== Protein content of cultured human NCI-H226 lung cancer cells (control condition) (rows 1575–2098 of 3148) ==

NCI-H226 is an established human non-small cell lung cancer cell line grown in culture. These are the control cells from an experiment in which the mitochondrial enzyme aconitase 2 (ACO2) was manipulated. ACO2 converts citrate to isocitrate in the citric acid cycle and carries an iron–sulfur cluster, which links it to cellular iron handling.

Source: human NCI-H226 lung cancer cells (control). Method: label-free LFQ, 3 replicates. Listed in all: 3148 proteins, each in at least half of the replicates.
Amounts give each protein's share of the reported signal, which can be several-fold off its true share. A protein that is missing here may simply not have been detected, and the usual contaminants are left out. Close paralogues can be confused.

Symbol,Abundance (ppm),Seen in
FTSJ3,58,3/3
ACADM,58,3/3
AP3S1,57,3/3
ATP5IF1,57,3/3
UQCRFS1/UQCRFS1P1,57,3/3
SH2D4A,57,3/3
RUFY1,57,3/3
MAT2B,57,3/3
PRKAR2A,57,3/3
TTC1,57,3/3
MEMO1,57,3/3
MRPL37,57,3/3
TRIM58,57,3/3
PFDN5,57,3/3
PI3,57,3/3
COPS7A,56,3/3
LSM3,56,3/3
LYN,56,3/3
UBQLN2,56,3/3
GNPNAT1,56,3/3
CRTAP,56,3/3
P3H1,56,3/3
UQCRH,56,3/3
IL18,56,3/3
HMGB3,56,3/3
DST,56,3/3
PSMD9,56,3/3
PITPNB,56,3/3
PPT1,56,3/3
TMSB4X,56,3/3
NDUFA8,56,3/3
BCAM,55,3/3
PURB,55,3/3
GMPR2,55,3/3
ARFIP1,55,3/3
NAE1,55,3/3
SEC11A,55,3/3
RNPS1,55,3/3
RPA3,55,3/3
ATP6V1E1,55,3/3
PREP,55,3/3
CIRBP,55,3/3
GTF2F1,55,3/3
GAR1,55,3/3
SMU1,55,3/3
PSPC1,54,3/3
FNDC3A,54,3/3
RBX1,54,3/3
NUP98,54,3/3
UBXN4,54,3/3
NEDD4,54,3/3
COL5A1,54,3/3
PAIP1,54,3/3
EGLN1,54,3/3
SDC4,54,3/3
RALB,54,3/3
RSU1,54,3/3
TRMT112,53,3/3
GLUL,53,3/3
CDC5L,53,3/3
INF2,53,3/3
CD55,53,3/3
SAP18,53,3/3
ELOB,53,3/3
TIAL1,53,3/3
PTPN11,53,3/3
PPID,53,3/3
RHOG,53,3/3
LSM6,53,3/3
ZPR1,53,3/3
VPS4B,53,3/3
GALNT7,53,3/3
NUP155,53,3/3
TSPO,53,3/3
MTHFD1L,53,3/3
HAGH,53,3/3
PIN1,53,3/3
GMPPB,53,3/3
PAK4,52,3/3
NDUFV1,52,3/3
THUMPD1,52,3/3
NDUFB9,52,3/3
PRPF6,52,3/3
HEXA,52,3/3
NHP2,52,3/3
TMCO1,52,3/3
HADH,52,3/3
NUP62,52,3/3
NPLOC4,52,3/3
LYAR,51,3/3
NUP214,51,3/3
HCCS,51,3/3
ANTXR1,51,3/3
PLD3,51,3/3
CHMP4A,51,3/3
IDH2,51,3/3
CIAPIN1,51,3/3
OGFR,51,3/3
DHCR24,51,3/3
ATP6V1C1,51,3/3
AASDHPPT,51,3/3
PRPS2,51,3/3
PABPN1,50,3/3
SSR3,50,3/3
CIAO1,50,3/3
FTH1,50,3/3
DDX23,50,3/3
RER1,50,3/3
CNN1,50,3/3
PTMS,50,3/3
GNAQ,50,3/3
GTPBP4,50,3/3
CUL3,50,3/3
SPART,49,3/3
MRE11,49,3/3
TNFAIP2,49,3/3
RAB35,49,3/3
ABI1,49,3/3
PMPCA,49,3/3
GLRX3,49,3/3
OSTC,49,3/3
CLNS1A,49,3/3
SF3B5,49,3/3
RAB8A,49,3/3
ACAD9,49,3/3
PMM2,49,3/3
ATG7,49,3/3
CNOT1,48,3/3
ELOVL1,48,3/3
XPOT,48,3/3
XPO5,48,3/3
NIBAN1,48,3/3
IFIT5,48,3/3
AP1M1,48,3/3
ATP6V0D1,48,3/3
TTC9C,48,3/3
OXSR1,48,3/3
GIT1,48,2/3
STX7,48,3/3
MRPL4,48,3/3
PLPBP,48,3/3
EPN1,48,3/3
AIP,47,3/3
MALT1,47,3/3
CARM1,47,3/3
ZNRD2,47,3/3
IDH3G,47,3/3
TNXB,47,3/3
GMPPA,47,3/3
POLDIP2,47,3/3
PMPCB,47,3/3
ATXN2,47,3/3
CAB39,47,3/3
MRPL15,47,3/3
KIF23,47,3/3
ESYT2,47,3/3
TRIP12,47,3/3
SPPL2A,47,3/3
CISD2,47,3/3
SCO1,46,3/3
MECP2,46,3/3
STRN4,46,3/3
RAB5B,46,3/3
MOB1A/MOB1B,46,3/3
GOLGA3,46,3/3
RIC8A,46,3/3
GAPVD1,46,3/3
DIP2B,46,3/3
ARL1,46,3/3
ARL6IP1,46,3/3
LYPLA2,46,3/3
WDR5,46,3/3
SMARCA4/SMARCA2,46,3/3
DLST,46,3/3
PAFAH1B3,45,3/3
ZFR,45,3/3
MOB4,45,3/3
ZRANB2,45,3/3
OXCT1,45,3/3
HBS1L,45,3/3
CHLSN,45,3/3
PKP4,45,3/3
DDRGK1,45,3/3
RAP1GDS1,45,3/3
CXADR,45,3/3
YKT6,45,3/3
GPRC5B,44,3/3
PLAA,44,3/3
RPS4Y1,44,3/3
PLXDC2,44,3/3
GALK1,44,3/3
TMEM106B,44,3/3
BOLA2,44,3/3
CHTOP,44,3/3
SNX12,44,3/3
CHCHD2/CHCHD2P9,44,3/3
MAP4K4,44,3/3
SART3,44,3/3
OPTN,44,3/3
MSLN,44,3/3
NIP7,44,3/3
ZNF326,43,3/3
AFG3L2,43,3/3
DYNLT1,43,3/3
COX6C,43,3/3
ATAD1,43,3/3
PCBD1,43,3/3
TTYH3,43,3/3
PPM1F,43,3/3
SNW1,43,3/3
DAD1,43,3/3
OLFML1,43,3/3
UBL4A,43,3/3
UCHL3,43,3/3
MPRIP,43,3/3
VSIR,43,3/3
MLEC,43,3/3
CHMP2B,43,3/3
LAMTOR5,43,3/3
NPM3,43,3/3
TIMM9,43,3/3
PCYT1A,43,3/3
SEH1L,43,3/3
FNTA,43,3/3
TRIP10,43,3/3
CASP4,42,3/3
SLC25A1,42,3/3
COASY,42,3/3
TMED7,42,3/3
UBE2O,42,3/3
SEC23IP,42,3/3
SRSF11,42,3/3
UBE2Z,42,3/3
SCRIB,42,3/3
STXBP6,42,3/3
SUN2,42,3/3
PDE12,42,3/3
APLP2,42,3/3
TRA2A,42,3/3
GSN,41,3/3
PTPA,41,3/3
SEC24B,41,3/3
GBA1,41,3/3
ANP32E,41,3/3
TP53I3,41,3/3
UQCRB,41,3/3
ATP5ME,41,3/3
CLPTM1L,41,3/3
GNL2,41,3/3
PARVA,41,3/3
LARP4,41,3/3
TXNDC12,41,3/3
SMARCE1,41,3/3
DHX29,40,3/3
ASMTL,40,3/3
GSDMD,40,3/3
DDT/DDTL,40,3/3
NCSTN,40,3/3
ABCD3,40,3/3
AP1B1,40,3/3
DDX46,40,3/3
MON2,40,3/3
PQBP1,40,3/3
TSPAN3,40,2/3
IDH3B,40,3/3
TMA7,40,3/3
ILVBL,40,3/3
TPD52,40,3/3
HINT3,40,3/3
DDX50,40,3/3
CUL1,40,3/3
PKP3,40,3/3
GRWD1,39,3/3
DDX20,39,3/3
GJA1,39,3/3
PRKAA1,39,3/3
CUX1,39,3/3
LSM12,39,3/3
SPTLC2,39,3/3
SKIC2,39,3/3
FADS3,39,3/3
SDHB,39,3/3
FAM3C,39,3/3
SNRNP40,39,3/3
WBP11,39,3/3
SORD,39,3/3
TPP1,39,3/3
FRMD6,39,3/3
BYSL,39,3/3
RRP1,38,3/3
LMO7,38,3/3
PRRC2A,38,3/3
IST1,38,3/3
ZC3HAV1L,38,3/3
NOC2L,38,3/3
NCAPD2,38,3/3
ATG3,38,3/3
QDPR,38,3/3
TTN,38,3/3
FOXK1,38,3/3
GNAI3,38,3/3
TPBG,38,3/3
IQGAP2,38,3/3
PBK,38,3/3
YTHDF2,38,3/3
DNAJB11,38,3/3
CLUH,37,3/3
MAP2K2,37,3/3
BZW1,37,3/3
SEPHS1,37,3/3
NXN,37,3/3
PPIL1,37,3/3
OXA1L,37,3/3
RPF2,37,3/3
DLG1,37,3/3
TNPO3,37,3/3
FH,37,3/3
DNMBP,37,3/3
CD81,37,3/3
NUBP2,37,3/3
AGFG1,37,3/3
CPSF7,37,3/3
PLRG1,37,3/3
EIF4E2,37,3/3
HMGN4,37,3/3
ATP6V1H,37,3/3
DNAJB4,37,3/3
PDS5A,37,3/3
HPRT1,36,3/3
RAVER1,36,3/3
SPCS3,36,3/3
EXOC4,36,3/3
KPNA1,36,3/3
F3,36,3/3
PELO,36,3/3
NUDCD2,36,3/3
ANXA8L1,36,3/3
P4HTM,36,3/3
HSDL2,36,3/3
RELA,36,3/3
PRKRA,36,3/3
NOP10,36,3/3
THY1,36,3/3
ERBIN,36,3/3
NDUFAF2,36,3/3
MRRF,36,3/3
MSI2,36,3/3
CLPX,36,3/3
NRAS,36,3/3
PHLDB2,36,3/3
RAB3GAP1,36,3/3
CCDC6,36,3/3
LIPA,36,3/3
RPL7L1,36,3/3
PTPN12,36,3/3
GPX8,35,3/3
SCAMP2,35,3/3
STAM,35,3/3
GAMT,35,3/3
CHMP2A,35,3/3
UFD1,35,3/3
TGFBI,35,3/3
SNX17,35,3/3
BCAT2,35,3/3
PRRC1,35,3/3
CZIB,35,3/3
TSNAX,35,3/3
SCAMP1,35,3/3
FKBP15,35,3/3
EHBP1L1,35,3/3
BUD31,35,3/3
TCF25,35,3/3
EIF2B4,34,3/3
TES,34,3/3
TRAFD1,34,3/3
NTMT1,34,3/3
NOB1,34,3/3
ARF6,34,3/3
STK3,34,3/3
MAPK3,34,3/3
NPTN,34,3/3
UTP18,34,3/3
MAGED1,34,3/3
DNAJA3,34,3/3
MTOR,34,3/3
GEMIN5,34,3/3
PTPRJ,34,3/3
AGL,34,3/3
TMTC3,34,3/3
VAMP7,34,3/3
PDCD11,34,3/3
HGH1,34,3/3
ACY1,34,3/3
MAP2K3,34,3/3
F11R,34,3/3
PRPF4,34,3/3
PPP1R18,34,3/3
NOP53,34,3/3
TANC1,33,3/3
MESD,33,3/3
NUP88,33,3/3
PITRM1,33,3/3
PRPF31,33,3/3
SOAT1,33,3/3
OCLN,33,3/3
WASHC2A/WASHC2C,33,3/3
DPYSL3,33,3/3
RANBP3,33,3/3
SUN1,33,3/3
IFIT2,33,3/3
RBM12,33,3/3
ARHGEF7,33,3/3
PYCR1,33,3/3
ABR,33,3/3
MMP14,33,3/3
DCTN4,33,3/3
PPP6R1,33,3/3
KIAA1217,33,3/3
CHMP1A,33,3/3
SLK,33,3/3
SEC24A,33,3/3
SAR1B,33,3/3
STRN,33,3/3
CYBA,32,3/3
GNA11,32,3/3
NDUFA9,32,3/3
FHL1,32,3/3
SRSF4,32,3/3
HSPB8,32,3/3
EDC4,32,3/3
NDUFA4,32,3/3
CYB5B,32,3/3
CCDC124,32,3/3
EIF2B5,32,3/3
RTCA,32,3/3
SYAP1,32,3/3
NT5DC1,32,3/3
NPC1,32,3/3
AK1,32,3/3
MVD,32,3/3
HEXIM1,32,3/3
LRPAP1,32,3/3
CSK,32,3/3
DDX39A,32,3/3
DNAJC2,31,3/3
SKIC3,31,3/3
ABRACL,31,3/3
MSRA,31,3/3
PITHD1,31,3/3
HEATR1,31,3/3
RRP1B,31,3/3
PKN2,31,3/3
QTRT1,31,3/3
ARF5,31,3/3
RBM28,31,3/3
U2SURP,31,3/3
TK1,31,3/3
STUB1,31,3/3
TBK1,31,3/3
SNX8,31,3/3
OGA,31,3/3
TMEM132A,31,3/3
SACM1L,31,3/3
C12orf57,31,3/3
PTCD3,31,3/3
LRRC8D,31,3/3
SEC61G,31,3/3
MTHFD2,31,3/3
ATP5MK,30,3/3
PSMB10,30,3/3
LEMD3,30,3/3
NDUFA10,30,3/3
RABGGTB,30,3/3
COX7A2,30,3/3
LRRN4,30,3/3
COPS5,30,3/3
LSM7,30,3/3
TOM1,30,3/3
PYCARD,30,3/3
WDFY1,30,3/3
WDR36,30,3/3
VPS13C,30,3/3
FBXL18,30,3/3
PUM1,30,3/3
NDUFB11,30,3/3
GRB2,30,3/3
NUCB1,29,3/3
HSPA4L,29,3/3
NCOA7,29,3/3
DNPH1,29,3/3
PRPSAP2,29,3/3
ARFGAP1,29,3/3
DNAJC1,29,3/3
SLC30A7,29,3/3
DFFA,29,3/3
MSH2,29,3/3
HSPA14,29,3/3
MTAP,29,3/3
NMI,29,3/3
RBM47,29,3/3
MRPL45,29,3/3
AK3,29,3/3
HS2ST1,29,3/3
VPS28,29,3/3
ACOT1/ACOT2,29,3/3
UTP14A,29,3/3
SMNDC1,29,3/3
LSR,29,3/3
EXOC1,29,3/3
MKI67,28,3/3
L3HYPDH,28,3/3
TRMT10C,28,3/3
RAD23A,28,3/3
DDX27,28,3/3
ADPRS,28,3/3
WDR44,28,3/3
TMEM40,28,2/3
PPP4C,28,3/3
GYG1,28,3/3
MINPP1,28,3/3
SUMF2,28,3/3
GLB1,28,3/3
DERA,28,3/3
TBC1D15,28,3/3